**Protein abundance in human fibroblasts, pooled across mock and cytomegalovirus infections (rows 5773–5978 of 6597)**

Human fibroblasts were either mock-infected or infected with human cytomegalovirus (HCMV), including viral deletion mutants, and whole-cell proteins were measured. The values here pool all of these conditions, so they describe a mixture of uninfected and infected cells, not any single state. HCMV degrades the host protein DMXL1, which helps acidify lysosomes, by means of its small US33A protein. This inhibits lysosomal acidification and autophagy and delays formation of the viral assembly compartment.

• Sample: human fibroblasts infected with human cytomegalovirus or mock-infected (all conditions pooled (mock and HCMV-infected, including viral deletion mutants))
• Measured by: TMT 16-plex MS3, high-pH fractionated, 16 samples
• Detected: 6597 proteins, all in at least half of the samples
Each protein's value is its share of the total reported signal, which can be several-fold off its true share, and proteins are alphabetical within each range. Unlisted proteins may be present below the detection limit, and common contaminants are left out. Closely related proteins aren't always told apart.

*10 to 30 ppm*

| gene | protein id | protein name |
| --- | --- | --- |
| ABLIM3 | O94929 | Actin-binding LIM protein 3 |
| AGA | P20933 | N(4)-(beta-N-acetylglucosaminyl)-L-asparaginase |
| AKT3 | Q9Y243 | RAC-gamma serine/threonine-protein kinase |
| ARID3A | Q99856 | AT-rich interactive domain-containing protein 3A |
| ARSA | P15289 | Arylsulfatase A |
| ATAD2B | Q9ULI0 | ATPase family AAA domain-containing protein 2B |
| ATF4 | P18848 | Cyclic AMP-dependent transcription factor ATF-4 |
| ATG9A | Q7Z3C6 | Autophagy-related protein 9A |
| BBS9 | Q3SYG4 | Protein PTHB1 |
| BCAR1 | P56945 | Breast cancer anti-estrogen resistance protein 1 |
| BCKDHA | P12694 | 2-oxoisovalerate dehydrogenase subunit alpha, mitochondrial |
| BORCS8 | Q96FH0 | BLOC-1-related complex subunit 8 |
| BRMS1L | Q5PSV4 | Breast cancer metastasis-suppressor 1-like protein |
| BTD | P43251 | Biotinidase |
| C2orf76 | Q3KRA6 | UPF0538 protein C2orf76 |
| C6orf89 | Q6UWU4 | Bombesin receptor-activated protein C6orf89 |
| CCDC126 | Q96EE4 | Coiled-coil domain-containing protein 126 |
| CDC25A | P30304 | M-phase inducer phosphatase 1 |
| CDK4 | P11802 | Cyclin-dependent kinase 4 |
| CDKN2C | P42773 | Cyclin-dependent kinase 4 inhibitor C |
| CDR2L | Q86X02 | Cerebellar degeneration-related protein 2-like |
| CEP290 | O15078 | Centrosomal protein of 290 kDa |
| CIAO2A | Q9H5X1 | Cytosolic iron-sulfur assembly component 2A |
| CLEC3B | P05452 | Tetranectin |
| CLSPN | Q9HAW4 | Claspin |
| COL7A1 | Q02388 | Collagen alpha-1(VII) chain |
| COMP | P49747 | Cartilage oligomeric matrix protein |
| CXorf38 | Q8TB03 | Uncharacterized protein CXorf38 |
| DDX25 | Q9UHL0 | ATP-dependent RNA helicase DDX25 |
| DHDDS | Q86SQ9 | Dehydrodolichyl diphosphate synthase complex subunit DHDDS |
| DHRS4 | Q9BTZ2 | Dehydrogenase/reductase SDR family member 4 |
| DHX34 | Q14147 | Probable ATP-dependent RNA helicase DHX34 |
| DIP2A | Q14689 | Disco-interacting protein 2 homolog A |
| DMAC2 | Q9NW81 | Distal membrane-arm assembly complex protein 2 |
| DNAJC14 | Q6Y2X3 | DnaJ homolog subfamily C member 14 |
| DNAJC25 | Q9H1X3 | DnaJ homolog subfamily C member 25 |
| EHMT2 | Q96KQ7 | Histone-lysine N-methyltransferase EHMT2 |
| FOXJ2 | Q9P0K8 | Forkhead box protein J2 |
| GEMIN2 | O14893 | Gem-associated protein 2 |
| GINM1 | Q9NU53 | Glycoprotein integral membrane protein 1 |
| GPAT3 | Q53EU6 | Glycerol-3-phosphate acyltransferase 3 |
| GPATCH2 | Q9NW75 | G patch domain-containing protein 2 |
| HSD17B7 | P56937 | 3-keto-steroid reductase/17-beta-hydroxysteroid dehydrogenase 7 |
| INCENP | Q9NQS7 | Inner centromere protein |
| INIP | Q9NRY2 | SOSS complex subunit C |
| ISCA1 | Q9BUE6 | Iron-sulfur cluster assembly 1 homolog, mitochondrial |
| KAT5 | Q92993 | Histone acetyltransferase KAT5 |
| KCTD2 | Q14681 | BTB/POZ domain-containing protein KCTD2 |
| KDM5B | Q9UGL1 | Lysine-specific demethylase 5B |
| KIAA0319L | Q8IZA0 | Dyslexia-associated protein KIAA0319-like protein |
| MAGED4 | Q96JG8 | Melanoma-associated antigen D4 |
| MAN1B1 | Q9UKM7 | Endoplasmic reticulum mannosyl-oligosaccharide 1,2-alpha-mannosidase |
| MAPKAP1 | Q9BPZ7 | Target of rapamycin complex 2 subunit MAPKAP1 |
| MED7 | O43513 | Mediator of RNA polymerase II transcription subunit 7 |
| MIS12 | Q9H081 | Protein MIS12 homolog |
| MLF2 | Q15773 | Myeloid leukemia factor 2 |
| MRPS14 | O60783 | Small ribosomal subunit protein uS14m |
| MTHFSD | Q2M296 | Methenyltetrahydrofolate synthase domain-containing protein |
| MTMR3 | Q13615 | Phosphatidylinositol-3,5-bisphosphate 3-phosphatase MTMR3 |
| NADK2 | Q4G0N4 | NAD kinase 2, mitochondrial |
| NDUFB1 | O75438 | NADH dehydrogenase [ubiquinone] 1 beta subcomplex subunit 1 |
| NECTIN2 | Q92692 | Nectin-2 |
| NOL12 | Q9UGY1 | Nucleolar protein 12 |
| NOPCHAP1 | Q8N5I9 | NOP protein chaperone 1 |
| NT5C3B | Q969T7 | 7-methylguanosine phosphate-specific 5'-nucleotidase |
| NUDT3 | O95989 | Diphosphoinositol polyphosphate phosphohydrolase 1 |
| PDZD11 | Q5EBL8 | PDZ domain-containing protein 11 |
| PFKFB1 | P16118 | 6-phosphofructo-2-kinase/fructose-2,6-bisphosphatase 1 |
| PHC1 | P78364 | Polyhomeotic-like protein 1 |
| PITPNM1 | O00562 | Membrane-associated phosphatidylinositol transfer protein 1 |
| RBM4B | Q9BQ04 | RNA-binding protein 4B |
| RFX5 | P48382 | DNA-binding protein RFX5 |
| SAP30L | Q9HAJ7 | Histone deacetylase complex subunit SAP30L |
| SHKBP1 | Q8TBC3 | SH3KBP1-binding protein 1 |
| SLC12A2 | P55011 | Solute carrier family 12 member 2 |
| SLC26A11 | Q86WA9 | Sodium-independent sulfate anion transporter |
| SLCO4A1 | Q96BD0 | Solute carrier organic anion transporter family member 4A1 |
| STIL | Q15468 | SCL-interrupting locus protein |
| STXBP4 | Q6ZWJ1 | Syntaxin-binding protein 4 |
| SURF2 | Q15527 | Surfeit locus protein 2 |
| TBX3 | O15119 | T-box transcription factor TBX3 |
| TDP2 | O95551 | Tyrosyl-DNA phosphodiesterase 2 |
| TECPR2 | O15040 | Tectonin beta-propeller repeat-containing protein 2 |
| TEFM | Q96QE5 | Transcription elongation factor, mitochondrial |
| TENT4A | Q5XG87 | Terminal nucleotidyltransferase 4A |
| TFAP2C | Q92754 | Transcription factor AP-2 gamma |
| TNS2 | Q63HR2 | Tensin-2 |
| TONSL | Q96HA7 | Tonsoku-like protein |
| TTN | Q8WZ42 | Titin |
| TUFT1 | Q9NNX1 | Tuftelin |
| UBA7 | P41226 | Ubiquitin-like modifier-activating enzyme 7 |
| UNC13B | O14795 | Protein unc-13 homolog B |
| UVRAG | Q9P2Y5 | UV radiation resistance-associated gene protein |
| WDCP | Q9H6R7 | WD repeat and coiled-coil-containing protein |
| WDR45B | Q5MNZ6 | WD repeat domain phosphoinositide-interacting protein 3 |
| WIPI1 | Q5MNZ9 | WD repeat domain phosphoinositide-interacting protein 1 |
| ZBTB10 | Q96DT7 | Zinc finger and BTB domain-containing protein 10 |
| ZBTB40 | Q9NUA8 | Zinc finger and BTB domain-containing protein 40 |
| ZEB1 | P37275 | Zinc finger E-box-binding homeobox 1 |

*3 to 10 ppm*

| gene | accession | name | matched species |
| --- | --- | --- | --- |
| AAAS | Q9NRG9 | Aladin | Homo sapiens |
| ABCB10 | Q9NRK6 | ATP-binding cassette sub-family B member 10, mitochondrial | Homo sapiens |
| ABHD11 | Q8NFV4 | sn-1-specific diacylglycerol lipase ABHD11 | Homo sapiens |
| ABHD13 | Q7L211 | Protein ABHD13 | Homo sapiens |
| ACTR8 | Q9H981 | Actin-related protein 8 | Homo sapiens |
| AGTPBP1 | Q9UPW5 | Cytosolic carboxypeptidase 1 | Homo sapiens |
| ANKRD35 | Q8N283 | Ankyrin repeat domain-containing protein 35 | Homo sapiens |
| BNIP2 | Q12982 | BCL2/adenovirus E1B 19 kDa protein-interacting protein 2 | Homo sapiens |
| C16orf87 | Q6PH81 | UPF0547 protein C16orf87 | Homo sapiens |
| C19orf25 | Q9UFG5 | UPF0449 protein C19orf25 | Homo sapiens |
| C2CD2L | O14523 | Phospholipid transfer protein C2CD2L | Homo sapiens |
| CCN3 | P48745 | CCN family member 3 | Homo sapiens |
| CDK16 | Q00536 | Cyclin-dependent kinase 16 | Homo sapiens |
| CDKN1B | P46527 | Cyclin-dependent kinase inhibitor 1B | Homo sapiens |
| CENPE | Q02224 | Centromere-associated protein E | Homo sapiens |
| CEP76 | Q8TAP6 | Centrosomal protein of 76 kDa | Homo sapiens |
| CHCHD1 | Q96BP2 | Small ribosomal subunit protein mS37 | Homo sapiens |
| CHEK2 | O96017 | Serine/threonine-protein kinase Chk2 | Homo sapiens |
| CLOCK | O15516 | Circadian locomoter output cycles protein kaput | Homo sapiens |
| CYBRD1 | Q53TN4 | Plasma membrane ascorbate-dependent reductase CYBRD1 | Homo sapiens |
| CYLD | Q9NQC7 | Ubiquitin carboxyl-terminal hydrolase CYLD | Homo sapiens |
| DVL3 | Q92997 | Segment polarity protein dishevelled homolog DVL-3 | Homo sapiens |
| EXOSC4 | Q9NPD3 | Exosome complex component RRP41 | Homo sapiens |
| F8 | P00451 | Coagulation factor VIII | Homo sapiens |
| FBXO28 | Q9NVF7 | F-box only protein 28 | Homo sapiens |
| FOSL1 | P15407 | Fos-related antigen 1 | Homo sapiens |
| GALNT1 | Q10472 | Polypeptide N-acetylgalactosaminyltransferase 1 | Homo sapiens |
| GHDC | Q8N2G8 | GH3 domain-containing protein | Homo sapiens |
| GKAP1 | Q5VSY0 | G kinase-anchoring protein 1 | Homo sapiens |
| GRAMD1B | Q3KR37 | Protein Aster-B | Homo sapiens |
| GRK2 | P25098 | Beta-adrenergic receptor kinase 1 | Homo sapiens |
| GTF2A2 | P52657 | Transcription initiation factor IIA subunit 2 | Homo sapiens |
| HACD2 | Q6Y1H2 | Very-long-chain (3R)-3-hydroxyacyl-CoA dehydratase 2 | Homo sapiens |
| HAUS8 | Q9BT25 | HAUS augmin-like complex subunit 8 | Homo sapiens |
| HDHD3 | Q9BSH5 | Haloacid dehalogenase-like hydrolase domain-containing protein 3 | Homo sapiens |
| HYI | Q5T013 | Putative hydroxypyruvate isomerase | Homo sapiens |
| IDUA | P35475 | Alpha-L-iduronidase | Homo sapiens |
| ING1 | Q9UK53 | Inhibitor of growth protein 1 | Homo sapiens |
| KCTD13 | Q8WZ19 | BTB/POZ domain-containing adapter for CUL3-mediated RhoA degradation protein 1 | Homo sapiens |
| KEAP1 | Q14145 | Kelch-like ECH-associated protein 1 | Homo sapiens |
| KNSTRN | Q9Y448 | Small kinetochore-associated protein | Homo sapiens |
| LIPA | P38571 | Lysosomal acid lipase/cholesteryl ester hydrolase | Homo sapiens |
| MAD2L1BP | Q15013 | MAD2L1-binding protein | Homo sapiens |
| MAP2K6 | P52564 | Dual specificity mitogen-activated protein kinase kinase 6 | Homo sapiens |
| MAP3K3 | Q99759 | Mitogen-activated protein kinase kinase kinase 3 | Homo sapiens |
| MAP4K2 | Q12851 | Mitogen-activated protein kinase kinase kinase kinase 2 | Homo sapiens |
| MAPK6 | Q16659 | Mitogen-activated protein kinase 6 | Homo sapiens |
| MAPT | P10636 | Microtubule-associated protein tau | Homo sapiens |
| MIEF1 | Q9NQG6 | Mitochondrial dynamics protein MIEF1 | Homo sapiens |
| MRGBP | Q9NV56 | MRG/MORF4L-binding protein | Homo sapiens |
| MRPL35 | Q9NZE8 | Large ribosomal subunit protein bL35m | Homo sapiens |
| MT-ATP8 | P03928 | ATP synthase F(0) complex subunit 8 | Homo sapiens |
| MTFR1L | Q9H019 | Mitochondrial fission regulator 1-like | Homo sapiens |
| NCAPG2 | Q86XI2 | Condensin-2 complex subunit G2 | Homo sapiens |
| NDOR1 | Q9UHB4 | NADPH-dependent diflavin oxidoreductase 1 | Homo sapiens |
| NFIL3 | Q16649 | Nuclear factor interleukin-3-regulated protein | Homo sapiens |
| NUDT15 | Q9NV35 | Nucleotide triphosphate diphosphatase NUDT15 | Homo sapiens |
| NUDT16L1 | Q9BRJ7 | Tudor-interacting repair regulator protein | Homo sapiens |
| OTUD5 | Q96G74 | OTU domain-containing protein 5 | Homo sapiens |
| PEX1 | O43933 | Peroxisomal ATPase PEX1 | Homo sapiens |
| PHKA1 | P46020 | Phosphorylase b kinase regulatory subunit alpha, skeletal muscle isoform | Homo sapiens |
| PPM1H | Q9ULR3 | Protein phosphatase 1H | Homo sapiens |
| PTDSS1 | P48651 | Phosphatidylserine synthase 1 | Homo sapiens |
| PTPN21 | Q16825 | Tyrosine-protein phosphatase non-receptor type 21 | Homo sapiens |
| QSOX2 | Q6ZRP7 | Sulfhydryl oxidase 2 | Homo sapiens |
| RAB4A | P20338 | Ras-related protein Rab-4A | Homo sapiens |
| REL | Q04864 | Proto-oncogene c-Rel | Homo sapiens |
| RFT1 | Q96AA3 | Man(5)GlcNAc(2)-PP-dolichol translocation protein RFT1 | Homo sapiens |
| RGN | Q15493 | Regucalcin | Homo sapiens |
| RPP25 | Q9BUL9 | Ribonuclease P protein subunit p25 | Homo sapiens |
| RXRB | P28702 | Retinoic acid receptor RXR-beta | Homo sapiens |
| SERP1 | Q9Y6X1 | Stress-associated endoplasmic reticulum protein 1 | Homo sapiens |
| SGTB | Q96EQ0 | Small glutamine-rich tetratricopeptide repeat-containing protein beta | Homo sapiens |
| SIX5 | Q8N196 | Homeobox protein SIX5 | Homo sapiens |
| SLBP | Q14493 | Histone RNA hairpin-binding protein | Homo sapiens |
| SLC16A7 | O60669 | Monocarboxylate transporter 2 | Homo sapiens |
| SLC25A36 | Q96CQ1 | Solute carrier family 25 member 36 | Homo sapiens |
| SLX4 | Q8IY92 | Structure-specific endonuclease subunit SLX4 | Homo sapiens |
| STRADA | Q7RTN6 | STE20-related kinase adapter protein alpha | Homo sapiens |
| STRIP2 | Q9ULQ0 | Striatin-interacting protein 2 | Homo sapiens |
| TAF2 | Q6P1X5 | Transcription initiation factor TFIID subunit 2 | Homo sapiens |
| TAF6L | Q9Y6J9 | TAF6-like RNA polymerase II p300/CBP-associated factor-associated factor 65 kDa subunit 6L | Homo sapiens |
| TBCK | Q8TEA7 | TBC domain-containing protein kinase-like protein | Homo sapiens |
| TEP1 | Q99973 | Telomerase protein component 1 | Homo sapiens |
| TIMELESS | Q9UNS1 | Protein timeless homolog | Homo sapiens |
| TMEM184B | Q9Y519 | Transmembrane protein 184B | Homo sapiens |
| TMEM205 | Q6UW68 | Transmembrane protein 205 | Homo sapiens |
| TRAK2 | O60296 | Trafficking kinesin-binding protein 2 | Homo sapiens |
| TRAPPC2L | Q9UL33 | Trafficking protein particle complex subunit 2-like protein | Homo sapiens |
| TRIM2 | Q9C040 | Tripartite motif-containing protein 2 | Homo sapiens |
| TTC7A | Q9ULT0 | Tetratricopeptide repeat protein 7A | Homo sapiens |
| UBE2W | Q96B02 | Ubiquitin-conjugating enzyme E2 W | Homo sapiens |
| UL9 | F5H9T4 | Membrane glycoprotein UL9 | Human cytomegalovirus |
| UL92 | F5HAS7 | Uncharacterized protein UL92 | Human cytomegalovirus |
| US14 | F5HD92 | Membrane protein US14 | Human cytomegalovirus |
| USP3 | Q9Y6I4 | Ubiquitin carboxyl-terminal hydrolase 3 | Homo sapiens |
| VMP1 | Q96GC9 | Vacuole membrane protein 1 | Homo sapiens |
| ZBTB11 | O95625 | Zinc finger and BTB domain-containing protein 11 | Homo sapiens |
| ZC3H12C | Q9C0D7 | Probable ribonuclease ZC3H12C | Homo sapiens |
| ZCCHC9 | Q8N567 | Zinc finger CCHC domain-containing protein 9 | Homo sapiens |
| ZDBF2 | Q9HCK1 | DBF4-type zinc finger-containing protein 2 | Homo sapiens |
| ZFHX3 | Q15911 | Zinc finger homeobox protein 3 | Homo sapiens |
| ZNF148 | Q9UQR1 | Zinc finger protein 148 | Homo sapiens |
| ZNF592 | Q92610 | Zinc finger protein 592 | Homo sapiens |
| ZNF644 | Q9H582 | Zinc finger protein 644 | Homo sapiens |
| ZNF687 | Q8N1G0 | Zinc finger protein 687 | Homo sapiens |
| ZNF703 | Q9H7S9 | Zinc finger protein 703 | Homo sapiens |